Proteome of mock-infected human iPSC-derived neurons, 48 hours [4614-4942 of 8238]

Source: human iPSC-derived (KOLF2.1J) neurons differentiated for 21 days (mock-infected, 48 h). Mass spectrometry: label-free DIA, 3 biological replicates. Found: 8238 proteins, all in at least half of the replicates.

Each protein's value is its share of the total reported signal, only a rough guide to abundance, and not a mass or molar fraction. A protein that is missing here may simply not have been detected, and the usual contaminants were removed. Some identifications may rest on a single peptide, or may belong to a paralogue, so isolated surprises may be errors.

SLC25A53: 12 ppm; TBL1X/TBL1Y/TBL1XR1: 12 ppm; RASA2: 12 ppm; NIPBL: 12 ppm; AGO3: 12 ppm; SERAC1: 12 ppm; PCSK2: 12 ppm; MAP4K3: 12 ppm; LRCH4: 12 ppm; ICA1L: 12 ppm; DTD2: 12 ppm; TTC9B: 12 ppm.
PARG: 12 ppm; NME7: 12 ppm; LRWD1: 12 ppm; GTF3C3: 12 ppm; SUN1: 12 ppm; SHC2: 12 ppm; SUGP1: 12 ppm; ARHGAP44: 12 ppm; TOP2A: 12 ppm; SMNDC1: 12 ppm; CERS2: 12 ppm; ZNF512B: 12 ppm.
SLC4A7: 12 ppm; CYB561: 12 ppm; PRICKLE2: 12 ppm; TIMM13: 12 ppm; AKAP10: 12 ppm; NCKIPSD: 12 ppm; PPP1R2: 12 ppm; GCAT: 12 ppm; MIX23: 12 ppm; TRMT11: 12 ppm; SMUG1: 12 ppm; WDR43: 12 ppm.
NSD2: 12 ppm; FOXK1/FOXK2: 12 ppm; ALG3: 12 ppm; PURB: 12 ppm; GALT: 12 ppm; FTL: 12 ppm; FBXW11: 12 ppm; MRPL35: 12 ppm; CYTH1: 12 ppm; ELAC2: 12 ppm; ZC3HAV1L: 12 ppm; OTULINL: 12 ppm.
NKAIN1: 12 ppm; EPM2A: 12 ppm; GOLGB1: 12 ppm; ANAPC2: 12 ppm; LHFPL6: 12 ppm; CHKA: 12 ppm; TYMS: 12 ppm; CRELD1: 11 ppm; JAM2: 11 ppm; RABAC1: 11 ppm; ANO10: 11 ppm; QSOX2: 11 ppm.
RRBP1: 11 ppm; GTF3C2: 11 ppm; TMEM263: 11 ppm; ELAPOR1: 11 ppm; SLC36A1: 11 ppm; UTP20: 11 ppm; COMMD3: 11 ppm; UBR2: 11 ppm; GLRX: 11 ppm; DDX54: 11 ppm; MORF4L2: 11 ppm; MMAA: 11 ppm.
RBM33: 11 ppm; ZMYM4: 11 ppm; ARHGEF4: 11 ppm; DPY19L3: 11 ppm; MTPAP: 11 ppm; PDCD4: 11 ppm; TAPT1: 11 ppm; UBE3C: 11 ppm; PDZD11: 11 ppm; CDK7: 11 ppm; USP19: 11 ppm; TMEM181: 11 ppm.
FAR1: 11 ppm; CHCHD1: 11 ppm; GAB2: 11 ppm; HEBP1: 11 ppm; MAPK11: 11 ppm; TRIM26: 11 ppm; HSDL2: 11 ppm; ANAPC5: 11 ppm; TTC39C: 11 ppm; GRK6: 11 ppm; IRF2BP1: 11 ppm; TMEM147: 11 ppm.
ARID3A: 11 ppm; LYST: 11 ppm; ARGLU1: 11 ppm; AAR2: 11 ppm; KRTCAP2: 11 ppm; RPP30: 11 ppm; NDUFAF7: 11 ppm; RBM42: 11 ppm; NYAP1: 11 ppm; NAA20: 11 ppm; SANBR: 11 ppm; ACOX3: 11 ppm.
PUS7: 11 ppm; MAN1B1: 11 ppm; WDR3: 11 ppm; MAD1L1: 11 ppm; PRPF40B: 11 ppm; UQCRH: 11 ppm; SPTBN4: 11 ppm; MON1A: 11 ppm; STMN3: 11 ppm; STK38L: 11 ppm; DHX16: 11 ppm; POLR1B: 11 ppm.
LAMTOR1: 11 ppm; POLG2: 11 ppm; KRR1: 11 ppm; PPIE: 11 ppm; SH3PXD2A: 11 ppm; SPINT2: 11 ppm; TVP23C/TVP23B: 11 ppm; STX17: 11 ppm; INTS11: 11 ppm; MBOAT2: 11 ppm; CHRNA3: 11 ppm; SCAF1: 11 ppm.
CGGBP1: 11 ppm; GNG4: 11 ppm; ALG8: 11 ppm; QRSL1: 11 ppm; PEX16: 11 ppm; MAD2L2: 11 ppm; GPCPD1: 11 ppm; YJU2: 11 ppm; MRI1: 11 ppm; DNAJC16: 11 ppm; CHMP2B: 11 ppm; UBXN2B: 11 ppm.
ABTB3: 11 ppm; NKRF: 11 ppm; YES1: 11 ppm; DUS2: 11 ppm; RASSF2: 11 ppm; CHKB: 11 ppm; UPRT: 11 ppm; COX18: 11 ppm; DPF1: 11 ppm; HEATR6: 11 ppm; MKRN2: 11 ppm; SFXN4: 11 ppm.
TNS1: 11 ppm; CIAO2A: 11 ppm; GAREM1: 11 ppm; AKAP8: 11 ppm; PELI1: 11 ppm; PTPRN2: 11 ppm; USP34: 11 ppm; MPV17L2: 11 ppm; ANK1: 11 ppm; TM2D3: 11 ppm, seen in 2 of 3; GLRX5: 11 ppm, seen in 2 of 3; ULK1: 11 ppm.
HEATR3: 11 ppm; AHCTF1: 11 ppm; TENM3: 11 ppm; MRPL33: 11 ppm; FZD3: 11 ppm; RRP9: 11 ppm; RFX2/RFX1/RFX3: 11 ppm; LONP2: 11 ppm; UBAC1: 11 ppm; UQCC2: 11 ppm; AMIGO1: 11 ppm; SREBF2: 11 ppm.
MLF2: 11 ppm; UTP15: 11 ppm; NUDT9: 11 ppm; TMEM164: 11 ppm; ZC3H14: 11 ppm; DAG1: 11 ppm; BLTP3B: 11 ppm; ZPR1: 11 ppm; SLC20A2/SLC20A1: 11 ppm; DGKA: 11 ppm; TTBK2: 11 ppm; HDAC3: 11 ppm.
MED16: 11 ppm; ABLIM3: 11 ppm; DDX52: 11 ppm; ZDHHC3: 11 ppm; ZNF445: 11 ppm; DNAJC3: 11 ppm; AKTIP: 11 ppm; WDR12: 11 ppm; SHF: 11 ppm; RAPGEF5: 11 ppm; MYO9A: 11 ppm; NDUFAF5: 11 ppm.
SNRPC: 11 ppm; OPHN1: 11 ppm; HMGN5: 11 ppm; PHRF1: 11 ppm; PRUNE2: 11 ppm; PPP1R17: 11 ppm; SH3GL3: 11 ppm; NAA16: 11 ppm; KCND3: 11 ppm; SNAP47: 11 ppm; UBAC2: 11 ppm; ASF1A: 11 ppm.
PIH1D1: 11 ppm; MPHOSPH10: 11 ppm; MPV17: 11 ppm; DECR1: 11 ppm; PEX14: 11 ppm; KEAP1: 10 ppm; SNAP29: 10 ppm; CWF19L1: 10 ppm; MRPL12: 10 ppm; DGAT1: 10 ppm; MIA3: 10 ppm; CLCC1: 10 ppm.
KLHDC8B: 10 ppm; MED27: 10 ppm; KCNMA1: 10 ppm; LDLR: 10 ppm; SCPEP1: 10 ppm; COX15: 10 ppm; INPP4B: 10 ppm; TSR1: 10 ppm; UBL3: 10 ppm; ZFYVE19: 10 ppm; TSPAN7: 10 ppm; DDX41: 10 ppm.
MOCS2: 10 ppm; LY6H: 10 ppm; C6orf136: 10 ppm; ZC3H7A: 10 ppm; IQGAP1: 10 ppm; MRM3: 10 ppm; SENP8: 10 ppm; GPT2: 10 ppm; DVL2/DVL3: 10 ppm; SDAD1: 10 ppm; SRCAP: 10 ppm; INPP5K: 10 ppm.
NSG2: 10 ppm; MINDY1: 10 ppm; CEND1: 10 ppm; XPO6: 10 ppm; NABP2: 10 ppm; F8A1: 10 ppm; OSCP1: 10 ppm; RNF40: 10 ppm; EMG1: 10 ppm; ADARB1: 10 ppm; DOC2B: 10 ppm; INTS1: 10 ppm.
ICMT: 10 ppm; MED1: 10 ppm; SIK3: 10 ppm; SF3B4: 10 ppm; WDR46: 10 ppm; STS: 10 ppm; RRP1: 10 ppm; CHODL: 10 ppm; TUB: 10 ppm; RCOR3: 10 ppm; RABEP2: 10 ppm; GTF2E1: 10 ppm.
UBQLN1: 10 ppm; CTU2: 10 ppm; DNAJC30: 10 ppm; GNPDA2: 10 ppm; FUT11: 10 ppm; FSAF1: 10 ppm; PDIA5: 10 ppm; ARHGAP36: 10 ppm; TFIP11: 10 ppm; RFC2: 10 ppm; SARAF: 10 ppm; SUCLG2: 10 ppm.
CASP9: 10 ppm; TSC22D1: 10 ppm; RIOK1: 10 ppm; SBNO1: 10 ppm; PCTP: 10 ppm; CACNG2: 10 ppm; C2CD2: 10 ppm; POGLUT2: 10 ppm; AKAP17A: 10 ppm; EXOC6: 10 ppm; PEDS1: 10 ppm; FGD1: 10 ppm.
PI4KB: 10 ppm; C17orf75: 10 ppm; SLC52A2/SLC52A1: 10 ppm; AVEN: 10 ppm; EXTL3: 10 ppm; CLSTN1: 10 ppm; YY2/YY1: 10 ppm; SIAE: 10 ppm; MTARC1: 10 ppm; NCBP2AS2: 10 ppm; LCOR: 9.9 ppm; TDP1: 9.9 ppm.
MORC3: 9.9 ppm; TRMT1L: 9.9 ppm; PORCN: 9.9 ppm; STX6: 9.9 ppm; KCTD8: 9.9 ppm; IVNS1ABP: 9.9 ppm; ORMDL3: 9.9 ppm; SLC6A17: 9.9 ppm; GSTCD: 9.9 ppm; NDUFA1: 9.9 ppm; GATAD2B: 9.8 ppm; POLR3F: 9.8 ppm.
MDC1: 9.8 ppm; PNKD: 9.8 ppm; STARD7: 9.8 ppm; FBXO3: 9.8 ppm; NBN: 9.8 ppm.